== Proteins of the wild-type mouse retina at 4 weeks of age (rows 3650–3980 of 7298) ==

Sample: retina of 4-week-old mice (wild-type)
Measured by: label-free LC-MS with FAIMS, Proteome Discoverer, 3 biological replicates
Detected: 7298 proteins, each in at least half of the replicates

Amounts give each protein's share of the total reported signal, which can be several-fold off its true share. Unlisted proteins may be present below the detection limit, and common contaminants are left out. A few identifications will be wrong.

Dnajc9 DnaJ homolog subfamily C member 9 [Q91WN1] — 8.1 ppm
Kif21b Kinesin-like protein KIF21B [Q9QXL1] — 8.1 ppm
Cert1 Ceramide transfer protein [Q9EQG9] — 8.1 ppm
Dicer1 Endoribonuclease Dicer [Q8R418] — 8.1 ppm
Nfyc Nuclear transcription factor Y subunit gamma [P70353] — 8.1 ppm
Lyplal1 Lysophospholipase-like protein 1 [Q3UFF7] — 8.1 ppm
Emb Embigin [P21995] — 8.1 ppm
Gprasp2 G-protein coupled receptor-associated sorting protein 2 [Q8BUY8] — 8.1 ppm
Pdlim3 PDZ and LIM domain protein 3 [O70209] — 8.1 ppm
Sarnp SAP domain-containing ribonucleoprotein [Q9D1J3] — 8.1 ppm
B3gat3 Galactosylgalactosylxylosylprotein 3-beta-glucuronosyltransferase 3 [P58158] — 8.1 ppm
Ip6k1 Inositol hexakisphosphate kinase 1 [Q6PD10] — 8.1 ppm
Fbxl16 F-box/LRR-repeat protein 16 [A2RT62] — 8.1 ppm
Clic4 Chloride intracellular channel protein 4 [Q9QYB1] — 8 ppm
Q9CYI0 Protein Njmu-R1 — 8 ppm
Dynlt3 Dynein light chain Tctex-type 3 [P56387] — 8 ppm
Stat2 Signal transducer and activator of transcription 2 [Q9WVL2] — 8 ppm
Srp9 Signal recognition particle 9 kDa protein [P49962] — 8 ppm
Unc13b Protein unc-13 homolog B [Q9Z1N9] — 8 ppm
Paox Peroxisomal N(1)-acetyl-spermine/spermidine oxidase [Q8C0L6] — 8 ppm
Itgb5 Integrin beta-5 [O70309] — 8 ppm
Gigyf2 GRB10-interacting GYF protein 2 [Q6Y7W8] — 8 ppm
Armcx2 Armadillo repeat-containing X-linked protein 2 [Q6A058] — 8 ppm
Akap12 A-kinase anchor protein 12 [Q9WTQ5] — 8 ppm
Senp3 Sentrin-specific protease 3 [Q9EP97] — 8 ppm
Cstf2t Cleavage stimulation factor subunit 2 tau variant [Q8C7E9] — 8 ppm
Prr12 Proline-rich protein 12 [E9PYL2] — 8 ppm
Bicd1 Protein bicaudal D homolog 1 [Q8BR07] — 8 ppm
Adam10 Disintegrin and metalloproteinase domain-containing protein 10 [O35598] — 8 ppm
Krr1 KRR1 small subunit processome component homolog [Q8BGA5] — 8 ppm
Znf622 Cytoplasmic 60S subunit biogenesis factor ZNF622 [Q91VY9] — 8 ppm
Dach1 Dachshund homolog 1 [Q9QYB2] — 8 ppm
Map3k4 Mitogen-activated protein kinase kinase kinase 4 [O08648] — 8 ppm
Scfd2 Sec1 family domain-containing protein 2 [Q8BTY8] — 8 ppm
Srpk1 SRSF protein kinase 1 [O70551] — 8 ppm
Otud4 OTU domain-containing protein 4 [B2RRE7] — 7.9 ppm
Rhpn1 Rhophilin-1 [Q61085] — 7.9 ppm
Vps25 Vacuolar protein-sorting-associated protein 25 [Q9CQ80] — 7.9 ppm
Paxip1 PAX-interacting protein 1 [Q6NZQ4] — 7.9 ppm
Gmeb1 Glucocorticoid modulatory element-binding protein 1 [Q9JL60] — 7.9 ppm
Chmp7 Charged multivesicular body protein 7 [Q8R1T1] — 7.9 ppm
Mlh1 DNA mismatch repair protein Mlh1 [Q9JK91] — 7.9 ppm
Wasf1 Actin-binding protein WASF1 [Q8R5H6] — 7.9 ppm
Znf281 Zinc finger protein 281 [Q99LI5] — 7.9 ppm
Ccz1 Vacuolar fusion protein CCZ1 homolog [Q8C1Y8] — 7.9 ppm
Map3k7 Mitogen-activated protein kinase kinase kinase 7 [Q62073] — 7.9 ppm
Adarb1 Double-stranded RNA-specific editase 1 [Q91ZS8] — 7.9 ppm
Gmeb2 Glucocorticoid modulatory element-binding protein 2 [P58929] — 7.9 ppm
Rnf7 RING-box protein 2 [Q9WTZ1] — 7.9 ppm
Kcna2 Potassium voltage-gated channel subfamily A member 2 [P63141] — 7.8 ppm
Syt6 Synaptotagmin-6 [Q9R0N8] — 7.8 ppm
Hspe1 10 kDa heat shock protein, mitochondrial [Q64433] — 7.8 ppm
Grb10 Growth factor receptor-bound protein 10 [Q60760] — 7.8 ppm
Itgb8 Integrin beta-8 [Q0VBD0] — 7.8 ppm
Usp22 Ubiquitin carboxyl-terminal hydrolase 22 [Q5DU02] — 7.8 ppm
Atpaf2 ATP synthase mitochondrial F1 complex assembly factor 2 [Q91YY4] — 7.8 ppm
Gcdh Glutaryl-CoA dehydrogenase, mitochondrial [Q60759] — 7.8 ppm
Cmip C-Maf-inducing protein [Q9D486] — 7.8 ppm
Fga Fibrinogen alpha chain [E9PV24] — 7.8 ppm
Gorasp1 Golgi reassembly-stacking protein 1 [Q91X51] — 7.8 ppm
Smg5 Nonsense-mediated mRNA decay factor SMG5 [Q6ZPY2] — 7.8 ppm
Pxn Paxillin [Q8VI36] — 7.8 ppm
Adar Double-stranded RNA-specific adenosine deaminase [Q99MU3] — 7.8 ppm
Nup98 Nuclear pore complex protein Nup98-Nup96 [Q6PFD9] — 7.8 ppm
Dcun1d1 DCN1-like protein 1 [Q9QZ73] — 7.8 ppm
Mob4 MOB-like protein phocein [Q6PEB6] — 7.8 ppm
Irgq Immunity-related GTPase family Q protein [Q8VIM9] — 7.8 ppm
Rgl3 Ral guanine nucleotide dissociation stimulator-like 3 [Q3UYI5] — 7.8 ppm
Ube2q1 Ubiquitin-conjugating enzyme E2 Q1 [Q7TSS2] — 7.8 ppm
Ankrd44 Serine/threonine-protein phosphatase 6 regulatory ankyrin repeat subunit B [B2RXR6] — 7.8 ppm
Rprd2 Regulation of nuclear pre-mRNA domain-containing protein 2 [Q6NXI6] — 7.8 ppm
Znf143 Zinc finger protein 143 [O70230] — 7.8 ppm
Nudt5 ADP-sugar pyrophosphatase [Q9JKX6] — 7.8 ppm
Ptpn1 Tyrosine-protein phosphatase non-receptor type 1 [P35821] — 7.8 ppm
Hace1 E3 ubiquitin-protein ligase HACE1 [Q3U0D9] — 7.8 ppm
Cyp2d11 Cytochrome P450 2D11 [P24457] — 7.7 ppm
Cept1 Choline/ethanolaminephosphotransferase 1 [Q8BGS7] — 7.7 ppm
Dpy19l4 Probable C-mannosyltransferase DPY19L4 [A2AJQ3] — 7.7 ppm
Cst3 Cystatin-C [P21460] — 7.7 ppm
Paf1 RNA polymerase II-associated factor 1 homolog [Q8K2T8] — 7.7 ppm
Psmf1 Proteasome inhibitor PI31 subunit [Q8BHL8] — 7.7 ppm
Coa3 Cytochrome c oxidase assembly factor 3 homolog, mitochondrial [Q9D2R6] — 7.7 ppm
Golga1 Golgin subfamily A member 1 [Q9CW79] — 7.7 ppm
Phlpp1 PH domain leucine-rich repeat-containing protein phosphatase 1 [Q8CHE4] — 7.7 ppm
Slc20a2 Sodium-dependent phosphate transporter 2 [Q80UP8] — 7.7 ppm
Ap5z1 AP-5 complex subunit zeta-1 [Q3U829] — 7.7 ppm
Eci2 Enoyl-CoA delta isomerase 2 [Q9WUR2] — 7.7 ppm
Emc7 Endoplasmic reticulum membrane protein complex subunit 7 [Q9EP72] — 7.7 ppm
Crppa D-ribitol-5-phosphate cytidylyltransferase [Q5RJG7] — 7.7 ppm
Abl1 Tyrosine-protein kinase ABL1 [P00520] — 7.7 ppm
Slc15a2 Solute carrier family 15 member 2 [Q9ES07] — 7.7 ppm
Sec61b Protein transport protein Sec61 subunit beta [Q9CQS8] — 7.7 ppm
Nfrkb Nuclear factor related to kappa-B-binding protein [Q6PIJ4] — 7.7 ppm
Cers4 Ceramide synthase 4 [Q9D6J1] — 7.7 ppm
Rbm17 Splicing factor 45 [Q8JZX4] — 7.7 ppm
Pkn1 Serine/threonine-protein kinase N1 [P70268] — 7.6 ppm
Emc3 ER membrane protein complex subunit 3 [Q99KI3] — 7.6 ppm
Mrps5 Small ribosomal subunit protein uS5m [Q99N87] — 7.6 ppm
Gba1 Lysosomal acid glucosylceramidase [P17439] — 7.6 ppm
Uap1l1 UDP-N-acetylhexosamine pyrophosphorylase-like protein 1 [Q3TW96] — 7.6 ppm
Smg7 Nonsense-mediated mRNA decay factor SMG7 [Q5RJH6] — 7.6 ppm
Lrit3 Leucine-rich repeat, immunoglobulin-like domain and transmembrane domain-containing protein 3 [W8DXL4] — 7.6 ppm
Dimt1 Dimethyladenosine transferase [Q9D0D4] — 7.6 ppm
Poglut1 Protein O-glucosyltransferase 1 [Q8BYB9] — 7.6 ppm
Phf5a PHD finger-like domain-containing protein 5A [P83870] — 7.6 ppm
Pea15 Astrocytic phosphoprotein PEA-15 [Q62048] — 7.6 ppm
Homer3 Homer protein homolog 3 [Q99JP6] — 7.6 ppm
Msto1 Protein misato homolog 1 [Q2YDW2] — 7.6 ppm
Stim2 Stromal interaction molecule 2 [P83093] — 7.6 ppm
Tcp11l1 T-complex protein 11-like protein 1 [Q8BTG3] — 7.6 ppm
Comtd1 Catechol O-methyltransferase domain-containing protein 1 [Q8BIG7] — 7.5 ppm
Leo1 RNA polymerase-associated protein LEO1 [Q5XJE5] — 7.5 ppm
Mre11 Double-strand break repair protein MRE11 [Q61216] — 7.5 ppm
Patl1 Protein PAT1 homolog 1 [Q3TC46] — 7.5 ppm
Dzank1 Double zinc ribbon and ankyrin repeat-containing protein 1 [Q8C008] — 7.5 ppm
Polg2 DNA polymerase subunit gamma-2 [Q9QZM2] — 7.5 ppm
Plekhd1 Pleckstrin homology domain-containing family D member 1 [B2RPU2] — 7.5 ppm
Lhfpl2 LHFPL tetraspan subfamily member 2 protein [Q8BGA2] — 7.5 ppm
Dvl3 Segment polarity protein dishevelled homolog DVL-3 [Q61062] — 7.5 ppm
Rrp1b Ribosomal RNA processing protein 1 homolog B [Q91YK2] — 7.5 ppm
Keap1 Kelch-like ECH-associated protein 1 [Q9Z2X8] — 7.5 ppm
Trmt1l tRNA (guanine(27)-N(2))-dimethyltransferase [A2RSY6] — 7.5 ppm
Znf431 Zinc finger protein 431 [E9QAG8] — 7.5 ppm
Snrk SNF-related serine/threonine-protein kinase [Q8VDU5] — 7.5 ppm
Sult4a1 Sulfotransferase 4A1 [P63046] — 7.5 ppm
Mvp Major vault protein [Q9EQK5] — 7.5 ppm
Igsf11 Immunoglobulin superfamily member 11 [P0C673] — 7.4 ppm
Fgg Fibrinogen gamma chain [Q8VCM7] — 7.4 ppm
Atp1a4 Sodium/potassium-transporting ATPase subunit alpha-4 [Q9WV27] — 7.4 ppm
Bccip BRCA2 and CDKN1A-interacting protein [Q9CWI3] — 7.4 ppm
Vma21 Vacuolar ATPase assembly integral membrane protein Vma21 [Q78T54] — 7.4 ppm
Ptp4a1 Protein tyrosine phosphatase type IVA 1 [Q63739] — 7.4 ppm
Cox7c Cytochrome c oxidase subunit 7C, mitochondrial [P17665] — 7.4 ppm
Fads2 Acyl-CoA 6-desaturase [Q9Z0R9] — 7.4 ppm
Letmd1 LETM1 domain-containing protein 1 [Q924L1] — 7.4 ppm
Hsf1 Heat shock factor protein 1 [P38532] — 7.4 ppm
Flnc Filamin-C [Q8VHX6] — 7.4 ppm
Pbx1 Pre-B-cell leukemia transcription factor 1 [P41778] — 7.4 ppm
Prnp Major prion protein [P04925] — 7.4 ppm
Naa10 N-alpha-acetyltransferase 10 [Q9QY36] — 7.4 ppm
Brinp1 BMP/retinoic acid-inducible neural-specific protein 1 [Q920P3] — 7.3 ppm
Gng5 Guanine nucleotide-binding protein G(I)/G(S)/G(O) subunit gamma-5 [Q80SZ7] — 7.3 ppm
Jup Junction plakoglobin [Q02257] — 7.3 ppm
H1-4 Histone H1.4 [P43274] — 7.3 ppm
Pltp Phospholipid transfer protein [P55065] — 7.3 ppm
Astn1 Astrotactin-1 [Q61137] — 7.3 ppm
Rpa2 Replication protein A 32 kDa subunit [Q62193] — 7.3 ppm
Rcan3 Calcipressin-3 [Q9JKK0] — 7.3 ppm
Ubr7 Putative E3 ubiquitin-protein ligase UBR7 [Q8BU04] — 7.3 ppm
Znf316 Zinc finger protein 316 [Q6PGE4] — 7.3 ppm
Rims1 Regulating synaptic membrane exocytosis protein 1 [Q99NE5] — 7.3 ppm
Rpl38 Large ribosomal subunit protein eL38 [Q9JJI8] — 7.3 ppm
Znf462 Zinc finger protein 462 [B1AWL2] — 7.3 ppm
Chid1 Chitinase domain-containing protein 1 [Q922Q9] — 7.2 ppm
Plpbp Pyridoxal phosphate homeostasis protein [Q9Z2Y8] — 7.2 ppm
Rela Transcription factor p65 [Q04207] — 7.2 ppm
Virma Protein virilizer homolog [A2AIV2] — 7.2 ppm
Endog Endonuclease G, mitochondrial [O08600] — 7.2 ppm
Thumpd3 tRNA (guanine(6)-N(2))-methyltransferase THUMP3 [P97770] — 7.2 ppm
Renbp N-acylglucosamine 2-epimerase [P82343] — 7.2 ppm
Hdhd3 Haloacid dehalogenase-like hydrolase domain-containing protein 3 [Q9CYW4] — 7.2 ppm
Smug1 Single-strand selective monofunctional uracil DNA glycosylase [Q6P5C5] — 7.2 ppm
Phldb1 Pleckstrin homology-like domain family B member 1 [Q6PDH0] — 7.2 ppm
Shank2 SH3 and multiple ankyrin repeat domains protein 2 [Q80Z38] — 7.2 ppm
Ormdl3 ORM1-like protein 3 [Q9CPZ6] — 7.2 ppm
Znhit6 Box C/D snoRNA protein 1 [Q3UFB2] — 7.2 ppm
Gbp2 Guanylate-binding protein 2 [Q9Z0E6] — 7.1 ppm
Setmar Histone-lysine N-methyltransferase SETMAR [Q80UJ9] — 7.1 ppm
Dctn5 Dynactin subunit 5 [Q9QZB9] — 7.1 ppm
Fmn1 Formin-1 [Q05860] — 7.1 ppm
Mical3 [F-actin]-monooxygenase MICAL3 [Q8CJ19] — 7.1 ppm
Pcmtd1 Protein-L-isoaspartate O-methyltransferase domain-containing protein 1 [P59913] — 7.1 ppm
Ints4 Integrator complex subunit 4 [Q8CIM8] — 7.1 ppm
Plxna2 Plexin-A2 [P70207] — 7.1 ppm
Rnf213 E3 ubiquitin-protein ligase RNF213 [E9Q555] — 7.1 ppm
Arhgef10l Rho guanine nucleotide exchange factor 10-like protein [A2AWP8] — 7.1 ppm
Thoc6 THO complex subunit 6 homolog [Q5U4D9] — 7.1 ppm
Raf1 RAF proto-oncogene serine/threonine-protein kinase [Q99N57] — 7.1 ppm
Rdh13 Retinol dehydrogenase 13 [Q8CEE7] — 7.1 ppm
Trmt2a tRNA (uracil-5-)-methyltransferase homolog A [Q8BNV1] — 7 ppm
Ssbp1 Single-stranded DNA-binding protein, mitochondrial [Q9CYR0] — 7 ppm
Srsf3 Serine/arginine-rich splicing factor 3 [P84104] — 7 ppm
Ap1s1 AP-1 complex subunit sigma-1A [P61967] — 7 ppm
Sh3gl1 Endophilin-A2 [Q62419] — 7 ppm
Jagn1 Protein jagunal homolog 1 [Q5XKN4] — 7 ppm
Mocs3 Adenylyltransferase and sulfurtransferase MOCS3 [A2BDX3] — 7 ppm
Plekha1 Pleckstrin homology domain-containing family A member 1 [Q8BUL6] — 7 ppm
Tmem222 Transmembrane protein 222 [Q8BVA2] — 7 ppm
Gfra1 GDNF family receptor alpha-1 [P97785] — 7 ppm
Gnl3l Guanine nucleotide-binding protein-like 3-like protein [Q6PGG6] — 7 ppm
Ech1 Delta(3,5)-Delta(2,4)-dienoyl-CoA isomerase, mitochondrial [O35459] — 7 ppm
Pum2 Pumilio homolog 2 [Q80U58] — 7 ppm
Sema4b Semaphorin-4B [Q62179] — 7 ppm
Actr8 Actin-related protein 8 [Q8R2S9] — 7 ppm
Med16 Mediator of RNA polymerase II transcription subunit 16 [Q6PGF3] — 7 ppm
Plpp3 Phospholipid phosphatase 3 [Q99JY8] — 7 ppm
Gstz1 Maleylacetoacetate isomerase [Q9WVL0] — 7 ppm
Becn1 Beclin-1 [O88597] — 7 ppm
Ano8 Anoctamin-8 [Q6PB70] — 7 ppm
Vti1b Vesicle transport through interaction with t-SNAREs homolog 1B [O88384] — 7 ppm
Zdhhc2 Palmitoyltransferase ZDHHC2 [P59267] — 7 ppm
Pip4p1 Type 1 phosphatidylinositol 4,5-bisphosphate 4-phosphatase [Q3TWL2] — 6.9 ppm
Serbp1 SERPINE1 mRNA-binding protein 1 [Q9CY58] — 6.9 ppm
Cox15 Heme A synthase COX15 [Q8BJ03] — 6.9 ppm
Cars2 Probable cysteine--tRNA ligase, mitochondrial [Q8BYM8] — 6.9 ppm
Elf2 ETS-related transcription factor Elf-2 [Q9JHC9] — 6.9 ppm
Asic4 Acid-sensing ion channel 4 [Q7TNS7] — 6.9 ppm
Dgkb Diacylglycerol kinase beta [Q6NS52] — 6.9 ppm
Chmp1b1 Charged multivesicular body protein 1B1 [Q99LU0] — 6.9 ppm
Rps6kc1 Ribosomal protein S6 kinase delta-1 [Q8BLK9] — 6.9 ppm
Stau1 Double-stranded RNA-binding protein Staufen homolog 1 [Q9Z108] — 6.9 ppm
Zc3h11a Zinc finger CCCH domain-containing protein 11A [Q6NZF1] — 6.9 ppm
Arhgef10 Rho guanine nucleotide exchange factor 10 [Q8C033] — 6.9 ppm
Tango6 Transport and Golgi organization protein 6 homolog [Q8C3S2] — 6.9 ppm
Abcb10 ATP-binding cassette sub-family B member 10, mitochondrial [Q9JI39] — 6.9 ppm
Sos1 Son of sevenless homolog 1 [Q62245] — 6.9 ppm
Nars2 Asparaginyl-tRNA synthetase [Q8BGV0] — 6.9 ppm
Tbc1d22a TBC1 domain family member 22A [Q8R5A6] — 6.8 ppm
Podxl2 Podocalyxin-like protein 2 [Q8CAE9] — 6.8 ppm
Rab13 Ras-related protein Rab-13 [Q9DD03] — 6.8 ppm
Itfg1 T-cell immunomodulatory protein [Q99KW9] — 6.8 ppm
Znf652 Zinc finger protein 652 [Q5DU09] — 6.8 ppm
Snx9 Sorting nexin-9 [Q91VH2] — 6.8 ppm
Tut4 Terminal uridylyltransferase 4 [B2RX14] — 6.8 ppm
Mtmr6 Phosphatidylinositol-3,5-bisphosphate 3-phosphatase MTMR6 [Q8VE11] — 6.8 ppm
Tmem201 Transmembrane protein 201 [A2A8U2] — 6.8 ppm
Setx Probable helicase senataxin [A2AKX3] — 6.8 ppm
Fdxr NADPH:adrenodoxin oxidoreductase, mitochondrial [Q61578] — 6.8 ppm
Rapgef4 Rap guanine nucleotide exchange factor 4 [Q9EQZ6] — 6.8 ppm
Maip1 m-AAA protease-interacting protein 1, mitochondrial [Q8BHE8] — 6.8 ppm
Znf672 Zinc finger protein 672 [Q99LH4] — 6.8 ppm
Iqgap2 Ras GTPase-activating-like protein IQGAP2 [Q3UQ44] — 6.8 ppm
Sec22a Vesicle-trafficking protein SEC22a [Q8BH47] — 6.8 ppm
Grm8 Metabotropic glutamate receptor 8 [P47743] — 6.8 ppm
Celf3 CUGBP Elav-like family member 3 [Q8CIN6] — 6.8 ppm
Fcho2 F-BAR domain only protein 2 [Q3UQN2] — 6.8 ppm
Dnajc27 DnaJ homolog subfamily C member 27 [Q8CFP6] — 6.7 ppm
Prickle2 Prickle-like protein 2 [Q80Y24] — 6.7 ppm
Vcam1 Vascular cell adhesion protein 1 [P29533] — 6.7 ppm
Ccdc8 Coiled-coil domain-containing protein 8 homolog [D3YZV8] — 6.7 ppm
Smg6 Telomerase-binding protein EST1A [P61406] — 6.7 ppm
Srsf7 Serine/arginine-rich splicing factor 7 [Q8BL97] — 6.7 ppm
Lmtk3 Serine/threonine-protein kinase LMTK3 [Q5XJV6] — 6.7 ppm
Recql ATP-dependent DNA helicase Q1 [Q9Z129] — 6.7 ppm
Entpd5 Ectonucleoside triphosphate diphosphohydrolase 5 [Q9WUZ9] — 6.7 ppm
Slc12a9 Solute carrier family 12 member 9 [Q99MR3] — 6.7 ppm
Rmdn1 Regulator of microtubule dynamics protein 1 [Q9DCV4] — 6.7 ppm
Negr1 Neuronal growth regulator 1 [Q80Z24] — 6.7 ppm
Isoc2a Isochorismatase domain-containing protein 2A [P85094] — 6.7 ppm
Ebf3 Transcription factor COE3 [O08791] — 6.7 ppm
Xpnpep3 Xaa-Pro aminopeptidase 3 [B7ZMP1] — 6.7 ppm
Dnaaf5 Dynein axonemal assembly factor 5 [B9EJR8] — 6.6 ppm
Rps27l Small ribosomal subunit protein eS27-like [Q6ZWY3] — 6.6 ppm
Fahd1 Oxaloacetate tautomerase FAHD1, mitochondrial [Q8R0F8] — 6.6 ppm
Lsm7 U6 snRNA-associated Sm-like protein LSm7 [Q9CQQ8] — 6.6 ppm
Ppih Peptidyl-prolyl cis-trans isomerase H [Q9D868] — 6.6 ppm
Enpp5 Ectonucleotide pyrophosphatase/phosphodiesterase family member 5 [Q9EQG7] — 6.6 ppm
Kdm4b Lysine-specific demethylase 4B [Q91VY5] — 6.6 ppm
Syngap1 Ras/Rap GTPase-activating protein SynGAP [F6SEU4] — 6.6 ppm
Sema4d Semaphorin-4D [O09126] — 6.6 ppm
Pikfyve 1-phosphatidylinositol 3-phosphate 5-kinase [Q9Z1T6] — 6.6 ppm
Pias1 E3 SUMO-protein ligase PIAS1 [O88907] — 6.6 ppm
Cnksr2 Connector enhancer of kinase suppressor of ras 2 [Q80YA9] — 6.6 ppm
Arf2 ADP-ribosylation factor 2 [Q8BSL7] — 6.6 ppm
Rimkla N-acetylaspartylglutamate synthase A [Q6PFX8] — 6.6 ppm
Rbm5 RNA-binding protein 5 [Q91YE7] — 6.6 ppm
Galnt1 Polypeptide N-acetylgalactosaminyltransferase 1 [O08912] — 6.6 ppm
Mob2 MOB kinase activator 2 [Q8VI63] — 6.6 ppm
Stxbp5l Syntaxin-binding protein 5-like [Q5DQR4] — 6.6 ppm
Syt7 Synaptotagmin-7 [Q9R0N7] — 6.6 ppm
Fmnl2 Formin-like protein 2 [A2APV2] — 6.6 ppm
Unc80 Protein unc-80 homolog [Q8BLN6] — 6.6 ppm
Podxl Podocalyxin [Q9R0M4] — 6.6 ppm
Polr2e DNA-directed RNA polymerases I, II, and III subunit RPABC1 [Q80UW8] — 6.6 ppm
Igbp1b Immunoglobulin-binding protein 1b [Q9QZ29] — 6.6 ppm
Leng8 Leukocyte receptor cluster member 8 homolog [Q8CBY3] — 6.6 ppm
Chd6 Chromodomain-helicase-DNA-binding protein 6 [A3KFM7] — 6.5 ppm
Nrde2 Nuclear exosome regulator NRDE2 [Q80XC6] — 6.5 ppm
Gstk1 Glutathione S-transferase kappa 1 [Q9DCM2] — 6.5 ppm
Hdac3 Histone deacetylase 3 [O88895] — 6.5 ppm
Dlgap4 Disks large-associated protein 4 [B1AZP2] — 6.5 ppm
Acbd5 Acyl-CoA-binding domain-containing protein 5 [Q5XG73] — 6.5 ppm
Ssh2 Protein phosphatase Slingshot homolog 2 [Q5SW75] — 6.5 ppm
Pik3r2 Phosphatidylinositol 3-kinase regulatory subunit beta [O08908] — 6.5 ppm
Nudt16l1 Tudor-interacting repair regulator protein [Q8VHN8] — 6.5 ppm
Atp11a Phospholipid-transporting ATPase IH [P98197] — 6.5 ppm
Tdp1 Tyrosyl-DNA phosphodiesterase 1 [Q8BJ37] — 6.5 ppm
Tmlhe Trimethyllysine dioxygenase, mitochondrial [Q91ZE0] — 6.5 ppm
Eml6 Echinoderm microtubule-associated protein-like 6 [Q5SQM0] — 6.5 ppm
Cox5a Cytochrome c oxidase subunit 5A, mitochondrial [P12787] — 6.5 ppm
Ppp1r12c Protein phosphatase 1 regulatory subunit 12C [Q3UMT1] — 6.5 ppm
Ttc28 Tetratricopeptide repeat protein 28 [Q80XJ3] — 6.5 ppm
Pcnp PEST proteolytic signal-containing nuclear protein [Q6P8I4] — 6.5 ppm
Zc3h14 Zinc finger CCCH domain-containing protein 14 [Q8BJ05] — 6.5 ppm
Ophn1 Oligophrenin-1 [Q99J31] — 6.5 ppm
Sigmar1 Sigma non-opioid intracellular receptor 1 [O55242] — 6.5 ppm
Cers6 Ceramide synthase 6 [Q8C172] — 6.4 ppm
H1-1 Histone H1.1 [P43275] — 6.4 ppm
Hcn2 Potassium/sodium hyperpolarization-activated cyclic nucleotide-gated channel 2 [O88703] — 6.4 ppm
Stx8 Syntaxin-8 [O88983] — 6.4 ppm
Sin3b Paired amphipathic helix protein Sin3b [Q62141] — 6.4 ppm
Palm Paralemmin-1 [Q9Z0P4] — 6.4 ppm
Dag1 Dystroglycan 1 [Q62165] — 6.4 ppm
Slc29a1 Equilibrative nucleoside transporter 1 [Q9JIM1] — 6.4 ppm
Cryl1 Lambda-crystallin homolog [Q99KP3] — 6.4 ppm
Stom Stomatin [P54116] — 6.4 ppm
Slc5a7 High affinity choline transporter 1 [Q8BGY9] — 6.4 ppm
Gpr89 Golgi pH regulator [Q8BS95] — 6.4 ppm
Senp7 Sentrin-specific protease 7 [Q8BUH8] — 6.4 ppm
Stard7 StAR-related lipid transfer protein 7, mitochondrial [Q8R1R3] — 6.4 ppm
Zfyve28 Lateral signaling target protein 2 homolog [Q6ZPK7] — 6.4 ppm
Telo2 Telomere length regulation protein TEL2 homolog [Q9DC40] — 6.3 ppm
Setd1b Histone-lysine N-methyltransferase SETD1B [Q8CFT2] — 6.3 ppm
Zzef1 Zinc finger ZZ-type and EF-hand domain-containing protein 1 [Q5SSH7] — 6.3 ppm
Grm7 Metabotropic glutamate receptor 7 [Q68ED2] — 6.3 ppm
Zbtb14 Zinc finger and BTB domain-containing protein 14 [Q08376] — 6.3 ppm
Sqstm1 Sequestosome-1 [Q64337] — 6.3 ppm
Nop9 Nucleolar protein 9 [Q8BMC4] — 6.3 ppm
Gjd2 Gap junction delta-2 protein [O54851] — 6.3 ppm
Ethe1 Persulfide dioxygenase ETHE1, mitochondrial [Q9DCM0] — 6.3 ppm
Dhodh Dihydroorotate dehydrogenase (quinone), mitochondrial [O35435] — 6.3 ppm
Fundc1 FUN14 domain-containing protein 1 [Q9DB70] — 6.3 ppm
Aff4 AF4/FMR2 family member 4 [Q9ESC8] — 6.3 ppm
Gtf2ird1 General transcription factor II-I repeat domain-containing protein 1 [Q9JI57] — 6.3 ppm
Nup54 Nuclear pore complex protein Nup54 [Q8BTS4] — 6.2 ppm
Ctu2 Cytoplasmic tRNA 2-thiolation protein 2 [Q3U308] — 6.2 ppm
Ift80 Intraflagellar transport protein 80 homolog [Q8K057] — 6.2 ppm
Pin1 Peptidyl-prolyl cis-trans isomerase NIMA-interacting 1 [Q9QUR7] — 6.2 ppm
Nmt2 Glycylpeptide N-tetradecanoyltransferase 2 [O70311] — 6.2 ppm
Ttc9 Tetratricopeptide repeat protein 9A [Q3V038] — 6.2 ppm
Alyref THO complex subunit 4 [O08583] — 6.2 ppm